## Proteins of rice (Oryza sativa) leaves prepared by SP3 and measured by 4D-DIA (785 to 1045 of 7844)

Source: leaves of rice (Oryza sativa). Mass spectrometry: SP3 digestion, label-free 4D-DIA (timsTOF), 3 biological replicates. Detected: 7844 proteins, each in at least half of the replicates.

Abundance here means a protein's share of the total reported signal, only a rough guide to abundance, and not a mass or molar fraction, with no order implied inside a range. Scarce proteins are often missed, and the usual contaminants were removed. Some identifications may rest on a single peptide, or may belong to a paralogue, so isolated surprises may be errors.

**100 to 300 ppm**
symbol	accession	description
ACT3	Q10AZ4	Actin-3
ADC2	Q7XRA1	Arginine decarboxylase 2
ADK-B	Q08480	Adenylate kinase 4
B1056G08.137	Q7EZ65	alanine transaminase
B7EVB8	B7EVB8	Glucose-1-phosphate adenylyltransferase
BGLU30	Q0J0N4	Beta-glucosidase 30
BGLU7	Q75I93	Beta-glucosidase 7
CAD8C	Q6ERW7	Probable cinnamyl alcohol dehydrogenase 8C
CARA	Q6YV23	Carbamoyl phosphate synthase small chain, chloroplastic
CFBP1	Q0JHF8	Fructose-1,6-bisphosphatase, cytosolic
CHI	Q84T92	Chalcone--flavanone isomerase
CHLI	Q53RM0	Magnesium-chelatase subunit ChlI, chloroplastic
COPE1	Q9MAX6	Coatomer subunit epsilon-1
CPX	Q7XPL2	Oxygen-dependent coproporphyrinogen-III oxidase, chloroplastic
DAPF	Q2QNF7	Diaminopimelate epimerase, chloroplastic
DBB1	Q6L4S0	DNA damage-binding protein 1
DPE2	Q69Q02	4-alpha-glucanotransferase DPE2
EIF4A3B/EIF4A3A	Q10I26	Eukaryotic initiation factor 4A-III homolog B
EXPA2	Q40636	Expansin-A2
EXPB2	O24230	Expansin-B2
EXPB3	Q336T5	Expansin-B3
FAHD2	Q10B63	Oxaloacetate tautomerase FAHD2, mitochondrial
FTSH1	Q5Z974	ATP-dependent zinc metalloprotease FTSH 1, chloroplastic
FTSH5	Q8LQJ8	ATP-dependent zinc metalloprotease FTSH 5, mitochondrial
GDH3	Q6H3Y7	Glutamate dehydrogenase 3, mitochondrial
GEP	Q10MJ1	Probable glutamyl endopeptidase, chloroplastic
GF14B	Q7XTE8	14-3-3-like protein GF14-B
GF14F	Q06967	14-3-3-like protein GF14-F
GLO3	Q7FAS1	Glycolate oxidase 3
GRXC6	P55142	Glutaredoxin-C6
GSH1-2	Q6Z3A3	Glutamate--cysteine ligase B, chloroplastic
HEMB	Q5Z8V9	Delta-aminolevulinic acid dehydratase, chloroplastic
HEMC	Q6H6D2	Porphobilinogen deaminase, chloroplastic
HIRL1	Q6L4S3	Hypersensitive-induced response protein-like protein 1
ILL1	Q8S9S4	IAA-amino acid hydrolase ILR1-like 1
LFNR1	P41344	Ferredoxin--NADP reductase, leaf isozyme 1, chloroplastic
LFNR2	Q6ZFJ3	Ferredoxin--NADP reductase, leaf isozyme 2, chloroplastic
LOC_Os03g09140	Q10QM4	Ras-related protein Rab-6A, putative, expressed
LOC_Os10g36780	Q337C3	Prolyl carboxypeptidase like protein, putative, expressed
LOC_Os11g24560	A0A9K3Y8F5	Protein transport protein SEC23
LOC_Os11g33330	Q2R330	Metallopeptidase family M24 containing protein, expressed
LOC_Os12g30540	Q2QQM3	ubiquitinyl hydrolase 1
LOC_Os12g42550	H2KX66	Methyl-CpG binding domain containing protein, expressed
LTPL1	Q6ASY2	Non-specific lipid transfer protein-like 1
MAGO2	P49030	Protein mago nashi homolog 2
MT-CYB	P0C524	Cytochrome b
NTRB	Q6ZFU6	Thioredoxin reductase NTRB
OAT	Q10G56	Ornithine aminotransferase, mitochondrial
OJ1027_G06.23	A0A8J8YES7	40S ribosomal protein S12
OJ1081D05.4	A3AFW3	Transmembrane 9 superfamily member
OJ1111_H02.2	A3BU69	Glutamate/malate translocator
OJ1124_G07.11	A3AAW9	Sucrase-like protein
OJ1135_F06.22	A3A4A7	Glycosyltransferase
OJ1167_G06.124	A0A0P0XAE1	Peroxidase
OJ1191_A10.104	A0A5S6R8N9	Auxin-induced protein
OJ1208D02.5	Q0IY43	Glucan 1,3-beta-glucosidase
OJ1340_C08.135	A3BMP1	Xylulose kinase
OJ1714_H10.128	Q7XIM3	Uncharacterized protein
Os01g0155000	Q7F716	Os01g0155000 protein
Os01g0173100	A0A0P0UZA5	Os01g0173100 protein
Os01g0174300	B9ETE0	NADH-cytochrome b5 reductase
Os01g0177200	A0A0P0UZE2	Ubiquitin carboxyl-terminal hydrolase
Os01g0231700	B9EUI4	Acidic ribosomal protein P3a
Os01g0337900	A0A0N7KCW5	Dihydrolipoyl dehydrogenase
Os01g0348600	Q7F209	Os01g0348600 protein
Os01g0568400	A0A0P0V497	Os01g0568400 protein
Os01g0629600	A0A0P0V5I5	Carboxypeptidase
Os01g0695100	Q0JK57	phosphoethanolamine N-methyltransferase
Os01g0708100	A0A9K3Y7Z4	Glycylpeptide N-tetradecanoyltransferase
Os01g0710000	A0A0P0V7E7	Os01g0710000 protein
Os01g0752200	Q5JMX9	3-hydroxyisobutyryl-CoA hydrolase
Os01g0753100	A0A0P0V8A4	NOGO-interacting mitochondrial protein
Os01g0821800	A0A0N7KDZ3	Methionyl-tRNA synthetase-like protein
Os01g0829800	A0A8J8YRA3	Malate dehydrogenase
Os01g0866200	Q2RAD9	Histone H3.2
Os01g0899425	A0A0P0VBL9	Os01g0899425 protein
Os01g0946600	B7EVQ1	Endo-1,3-beta-glucanase
Os02g0131700	A0A0P0VEB3	Os02g0131700 protein
Os02g0235600	A0A0P0VGV0	Os02g0235600 protein
Os02g0284600	A3A5L7	60S ribosomal protein L27
Os02g0328300	Q0E1L0	Fruit protein
Os02g0655300	A3A9R2	3-isopropylmalate dehydratase, small subunit-like
Os02g0697300	B9F1Y3	Os02g0697300 protein
Os02g0698000	A3AAE2	Phosphoribulokinase
Os02g0712000	A0A0P0VNU6	Os02g0712000 protein
Os02g0720600	A0A0P0VP12	41 kD chloroplast nucleoid DNA binding protein (CND41)
Os02g0770000	A3ABR8	Proteasome subunit beta
Os02g0779200	A0A0P0VQ83	Os02g0779200 protein
Os02g0788400	A3AC46	Eukaryotic translation initiation factor 3 subunit G
Os02g0793300	A0A0P0VQJ8	MutT/nudix protein-like
Os02g0793700	A0A0P0VQJ6	Cytochrome b5 domain-containing protein-like
Os02g0797700	A0A0P0VQP5	Transmembrane 9 superfamily member
Os02g0805600	Q6K840	Os02g0805600 protein
Os02g0822300	A0A0P0VRQ0	Os02g0822300 protein
Os02g0831800	A0A0P0VRQ4	homoserine kinase
Os03g0101600	Q0DW19	Os03g0101600 protein
Os03g0134300	Q10S55	ATP phosphoribosyltransferase, chloroplastic
Os03g0139100	A0A0P0XVK3	Os03g0139100 protein
Os03g0143400	B9FB06	Os03g0143400 protein
Os03g0158200	Q10RI7	DEAD-box ATP-dependent RNA helicase 38
Os03g0171900	A3AEL4	Os03g0171900 protein
Os03g0175600	B9FBL8	Os03g0175600 protein
Os03g0214600	A0A8J8XKV7	Os03g0214600 protein
Os03g0216600	B9F676	Probable glucan 1,3-alpha-glucosidase
Os03g0268400	Q84JH5	Probable mannose-1-phosphate guanylyltransferase 1
Os03g0297400	Q0DSN7	Os03g0297400 protein
Os03g0305100	Q0DSJ4	4-coumarate--CoA ligase
Os03g0313000	Q0DSE8	Os03g0313000 protein
Os03g0337600	Q10LR9	Uroporphyrinogen decarboxylase 2, chloroplastic
Os03g0341100	A0A8J8Y877	Os03g0341100 protein
Os03g0441500	Q0DQW3	ABC transporter
Os03g0586800	Q6F2U9	Lysine--tRNA ligase
Os03g0655700	Q0DPW7	3-isopropylmalate dehydrogenase
Os03g0735900	A0A0P0W305	Os03g0735900 protein
Os03g0773800	Q0DN55	Malate dehydrogenase
Os03g0793700	Q852L2	Cupincin
Os03g0836200	A3APH2	Os03g0836200 protein
Os04g0227500	A3AQ13	OSJNBb0015G09.12 protein
Os04g0254000	A0A0P0W8M0	4-hydroxy-tetrahydrodipicolinate synthase
Os04g0372800	A3ASY7	OSJNBa0069D17.2 protein
Os04g0430700	A0A0N7KJ28	Os04g0430700 protein
Os04g0435700	A3AU27	OSJNBa0006B20.1 protein
Os04g0445700	A0A0N7KJ45	3-oxoacyl-[acyl-carrier-protein] synthase
Os04g0574200	A3AWL6	OSJNBa0019K04.16 protein
Os04g0610600	A3AXA4	OSJNBa0085I10.12 protein
Os04g0640700	Q0J9N5	OSJNBb0079B02.3 protein
Os04g0671700	A0A8J8YLY7	Os04g0671700 protein
Os04g0682100	B9FDC7	OSJNBa0032F06.15 protein
Os05g0125500	Q75IM9	Isovaleryl-CoA dehydrogenase, mitochondrial
Os05g0150900	A0A0P0WI14	histidine--tRNA ligase
Os05g0151400	A0A0P0WIB0	Os05g0151400 protein
Os05g0227700	A0A8J8XM75	Eukaryotic translation initiation factor 3 subunit L
Os05g0291700	A0A0P0WK69	Os05g0291700 protein
Os05g0301700	A0A0P0WKA5	Os05g0301700 protein
Os05g0349500	A0A0P0WL25	Os05g0349500 protein
Os05g0362300	B9FHG2	Os05g0362300 protein
Os05g0382600	B7E4J4	Os05g0382600 protein
Os05g0410200	Q6AU98	Os05g0410200 protein
Os05g0460000	B9FJH8	Hsp70
Os05g0477300	B9FJR5	40S ribosomal protein S26
Os05g0486700	B9FJY7	60S ribosomal protein L24
Os05g0494000	A0A0P0WNZ0	Os05g0494000 protein
Os05g0516600	Q0DGR3	GTP-binding protein Rab7a
Os05g0517500	A0A0P0WPV1	folate gamma-glutamyl hydrolase
Os05g0540300	A0A0P0WQG6	Chaperonin
Os05g0549700	B9FLG9	threonine synthase
Os05g0558900	Q0DG12	phenylalanine--tRNA ligase
Os05g0567100	Q42456	Aspartic proteinase oryzasin-1
Os05g0574100	Q6F357	Phospholipase A1-II 7
Os05g0584200	A0A0P0WR93	Late embryogenesis abundant protein
Os06g0167100	Q0DE91	AP-1 complex subunit gamma
Os06g0246500	Q654V6	Pyruvate dehydrogenase E1 component subunit alpha-2, mitochondrial
Os06g0354500	Q0DCB8	Acyl-coenzyme A oxidase
Os06g0598900	A0A0N7KMD1	Serine-threonine kinase receptor-associated protein
Os06g0600100	A0A0P0WYS6	26S proteasome regulatory particle triple-A ATPase subunit6
Os06g0652400	Q67WR2	Probable GDP-L-fucose synthase 1
Os06g0729650	A0A0P0X1D1	Photosystem II stability/assembly factor
Os07g0176400	A0A0P0X320	Extensin-like protein
Os07g0181000	A3BH68	Pyruvate kinase
Os07g0479300	A3BJQ7	Carboxypeptidase
Os07g0500300	Q0D691	Chitinase III-like protein
Os07g0585800	A0A0P0X8M5	NADH dehydrogenase [ubiquinone] iron-sulfur protein 4, mitochondrial
Os07g0592100	A3BLR7	Os07g0592100 protein
Os07g0657200	A0A0P0X9P3	Os07g0657200 protein
Os08g0102100	B9FYM6	Nicalin
Os08g0120600	A3BP52	Fructose-bisphosphate aldolase
Os08g0135900	A3BPF1	Tryptophan synthase
Os08g0224700	A0A0P0XDC5	26S proteasome non-ATPase regulatory subunit 1 homolog
Os08g0440800	Q0J5E6	NADP-dependent glyceraldehyde-3-phosphate dehydrogenase
Os08g0502700	Q6ZFI6	alanine--glyoxylate transaminase
Os08g0530400	Q6ZI98	Moco containing protein(OsMCP)
Os08g0536000	Q6Z1G7	Pyruvate dehydrogenase E1 component subunit beta-1, mitochondrial
Os08g0548900	Q6YT00	Proteasome subunit alpha type-7-A
Os09g0133200	Q0J3C1	NADPH-dependent retinol dehydrogenase/reductase
Os09g0248100	Q0J385	Endosperm specific protein SC3
Os09g0279500	A0A0P0XKA8	Os09g0279500 protein
Os09g0378300	A3BYB3	leucine--tRNA ligase
Os09g0471100	A0A0P0XPC0	Peroxidase
Os09g0539100	A3C117	3-dehydroquinate synthase
Os10g0369000	A3C430	glutamate--tRNA ligase
Os11g0546000	A0A0P0Y344	Os11g0546000 protein
Os12g0420200	B9GCV3	Os12g0420200 protein
Os12g0515400	B9GDF1	Os12g0515400 protein
Os12g0540900	Q0IMU5	tryptophan--tRNA ligase
Os12g0608600	A0A0N7KUC2	Sulfurtransferase
Os12g0616900	Q2QM55	Pyruvate dehydrogenase E1 component subunit beta-3, chloroplastic
OSJNBa0026E05.6	Q6YXY3	Splicing factor 3b, subunit 3, 130kDa
OSJNBb0022I16.5	Q94GG9	alanine--tRNA ligase
OSJNBb0036B04.20	A0A0P0WTV0	Exocyst subunit Exo70 family protein
OSJNBb0081K01.9	A3AMU0	Os03g0756000 protein
OsJ_02383	B9EXR9	Uncharacterized protein
OsJ_04691	A3A1B7	Xylanase inhibitor C-terminal domain-containing protein
OsJ_05052	B9F1R7	Diphosphomevalonate decarboxylase
OsJ_07363	A3A8M2	Isopropylmalate dehydrogenase-like domain-containing protein
OsJ_08768	B9F436	40S ribosomal protein S30
OsJ_09367	A0A8J8YCC8	cysteine--tRNA ligase
OsJ_10956	B9F8K3	Uncharacterized protein
OsJ_11111	A0A8J8YN91	Phospho-2-dehydro-3-deoxyheptonate aldolase
OsJ_12383	B9FB88	TOG domain-containing protein
OsJ_13305	A3APK3	Uncharacterized protein
OsJ_16640	A0A8J8YMQ7	DUF3700 domain-containing protein
OsJ_16891	B9FM55	Beta-hexosaminidase
OsJ_19146	B9FL20	NADH dehydrogenase [ubiquinone] flavoprotein 2, mitochondrial
OsJ_19827	A3B7K5	Acetyltransferase component of pyruvate dehydrogenase complex
OsJ_20099	B9FRG1	Coatomer subunit beta'
OsJ_22414	B9FQJ9	Peptidase M3A/M3B catalytic domain-containing protein
OsJ_23313	A0A8J8XNX4	RuvB-like helicase
OsJ_24910	A3BLL8	C2 domain-containing protein
OsJ_24988	A3BLU3	Saccharopine dehydrogenase NADP binding domain-containing protein
OsJ_25140	B9FU86	alanine transaminase
OsJ_25614	B9FUX8	Hydroxyproline-rich glycoprotein family protein
OsJ_26372	B9FZJ0	Photosystem II 10 kDa polypeptide, chloroplastic
OsJ_26511	A3BQX7	Uncharacterized protein
OsJ_27139	B9G0N8	peptidylprolyl isomerase
OsJ_27689	B9G1G0	Fe2OG dioxygenase domain-containing protein
OsJ_29312	B9G3I1	Uncharacterized protein
OsJ_30230	B9G4W2	Protein DETOXIFICATION
OsJ_31274	B9G5E7	Glycoside hydrolase family 5 domain-containing protein
OsJ_32559	A0A8J8XZB2	Carnitine/acylcarnitine translocase
OsJ_36626	B9GDX2	Purple acid phosphatase
OsJ_37020	A3CJV0	Glucose/Sorbosone dehydrogenase domain-containing protein
OST1A	Q0DJC5	Dolichyl-diphosphooligosaccharide--protein glycosyltransferase subunit 1A
OST1B	B9FDT1	Dolichyl-diphosphooligosaccharide--protein glycosyltransferase subunit 1B
P0026H03.35-1	Q6H718	26S proteasome regulatory particle triple-A ATPase subunit4
P0041E11.13	Q5ZEL6	Putative arabinogalactan protein
P0415A04.28-1	A0A0N7KDV9	Ethylene-induced esterase
P0519E07.5	A0A0P0WHX2	Peroxidase
P0534H07.29-2	Q6ZEZ1	ribose-5-phosphate isomerase
P0580A11.134	Q0D641	ATP synthase gamma chain 1, chloroplast (H(+)-transporting two-sector ATPase/F(1)-ATPase/ATPC1)
P0585H11.115	A3BFU9	alanine transaminase
P0616D06.101	A0A0P0X901	60S ribosomal protein L27a
P0684C01.5-1	A0A0P0UXC2	Eukaryotic translation initiation factor 3 subunit A
P0699H05.3-1	A0A0P0V998	Os01g0794800 protein
P0711H09.5	Q6Z8P2	N-acyl-aliphatic-L-amino acid amidohydrolase
PDIL2-1	Q75M08	Protein disulfide isomerase-like 2-1
PEX11-5	Q5VRJ8	Peroxisomal membrane protein 11-5
PIOX	Q2QRV3	Alpha-dioxygenase PIOX
PIP1-3	Q9SXF8	Aquaporin PIP 1-3
PL10B	Q6Z4K6	DEAD-box ATP-dependent RNA helicase 52B
PORB	Q8W3D9	Protochlorophyllide reductase B, chloroplastic
PRP19	Q9AV81	Pre-mRNA-processing factor 19
PRXIIF	Q9SDD6	Peroxiredoxin-2F, mitochondrial
RACK1B	Q6L4F8	Small ribosomal subunit protein RACK1y
RIC2	P40393	Ras-related protein RIC2
RPL10A	B7F845	Large ribosomal subunit protein uL1
RPS21	P35687	Small ribosomal subunit protein eS21
RPS7	Q8LJU5	Small ribosomal subunit protein eS7
SODA	Q43008	Superoxide dismutase [Mn], mitochondrial
SPP2	Q6YXW6	Sucrose-phosphatase 2
TBP1	P46465	26S proteasome regulatory subunit 6A homolog
THI1	Q7XXS4	Thiamine thiazole synthase, chloroplastic
TIF3K1	Q94HF1	Eukaryotic translation initiation factor 3 subunit K
TIP2-1	Q7XA61	Probable aquaporin TIP2-1
TOC75	Q84Q83	Protein TOC75, chloroplastic
TPR3	Q10NY2	Protein TPR3
TUBB7	P37832	Tubulin beta-7 chain
TUBB8	Q76FS2	Tubulin beta-8 chain
UGD4	Q2QS14	UDP-glucose 6-dehydrogenase 4
UGD5	Q2QS13	UDP-glucose 6-dehydrogenase 5
VATP-P1	Q0IUB5	V-type proton ATPase 16 kDa proteolipid subunit
XTH8	Q76BW5	Xyloglucan endotransglycosylase/hydrolase protein 8